Small molecules in pooled human urine from non-smokers (NIST reference material), measured by GC×GC-TOF MS

This is a certified reference material made by pooling urine from non-smoking adults, paired with a matching pool from smokers for exposure studies. Before analysis, urea was broken down with urease, and the remaining metabolites were extracted with methanol. The extracts were methoximated and trimethylsilylated so that polar compounds such as sugars, organic acids and amino acids could be separated by two-dimensional gas chromatography and detected by electron-ionization time-of-flight mass spectrometry.

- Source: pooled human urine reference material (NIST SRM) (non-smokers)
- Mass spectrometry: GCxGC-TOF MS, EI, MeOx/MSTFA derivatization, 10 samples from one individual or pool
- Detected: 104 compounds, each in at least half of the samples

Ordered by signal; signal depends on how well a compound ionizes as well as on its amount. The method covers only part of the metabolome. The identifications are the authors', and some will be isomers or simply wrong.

- Hippuric acid
- Sucrose
- Phosphate
- Glucose
- Citric acid
- Mannose
- Sorbitol
- Stearic acid
- Pyroglutamic acid
- Alanine
- Pseudouridine
- Ribitol
- myo-Inositol
- Histidine
- Uric acid
- Citraconic acid
- Xylose
- Lactic acid
- Succinic acid
- Tyrosine
- Isothreonic acid
- Glycine
- Glycerol
- Serine
- Gluconic acid
- Salicylic acid
- Glycolic acid
- Fructose
- Enolpyruvate
- Arabinose
- Palmitic acid
- Glyceric acid
- Tryptophan
- Glutamine
- Levoglucosan
- 2-Deoxyerythritol
- Arabitol
- Phthalic acid
- 2-Deoxytetronic acid
- Valine
- Lysine
- Benzoic acid
- Aminomalonic acid
- Itaconic acid
- Phenylalanine
- 2-Hydroxyhippuric acid
- Asparagine
- 5-Hydroxymethyl-2-furoic acid
- UDP-glucuronic acid
- 2,3-Butanediol
- Threonine
- Shikimic acid
- Uracil
- Isoleucine
- Proline
- N-Methylalanine
- 2-Hydroxypyridine
- 2-Hydroxybutyric acid
- Vanillylmandelic acid
- Leucine
- 3-Hydroxyphenylacetic acid
- 5-Hydroxyindoleacetic acid
- Malonic acid
- N-Acetylhexosamine
- Phenol
- 2-Hydroxyglutaric acid
- Caprylic acid
- Pipecolic acid
- Fumaric acid
- Cystine
- Heptadecanoic acid
- 4-Hydroxybenzoic acid
- Methionine
- N-Acetylaspartic acid
- 3-(3-Hydroxyphenyl)propionic acid
- Methylmaleic acid
- 2-Oxoglutaric acid
- 2-Piperidinone
- Pantothenic acid
- Glutaric acid
- 4-Hydroxypyridine
- Vanillic acid
- Pelargonic acid
- 4-Hydroxyproline
- 3-Hydroxybenzoic acid
- Arachidic acid
- Myristic acid
- Pentadecanoic acid
- Azelaic acid
- Cyclohexylamine
- Phenylacetic acid
- Caffeic acid
- Catechol
- Aspartic acid
- Putrescine
- Threose
- 4-Hydroxybutyric acid
- 3-Cyanoalanine
- Capric acid
- Octadecanol
- Oleic acid
- Glucose 6-phosphate
- Chlorogenic acid
- MG 16:0

Hippuric acid, the glycine conjugate of benzoic acid derived from dietary plant phenolics and gut microbial metabolism, leads the list, followed by sugars, phosphate and citrate, which is typical of human urine. Pseudouridine, uric acid, pyroglutamic acid and free amino acids such as alanine, histidine and glycine are also prominent. Urea was removed enzymatically before analysis, so its level in the original urine is not reflected here, and sugars such as sucrose mostly mirror diet. The ten replicates are repeated measurements of a single pooled sample.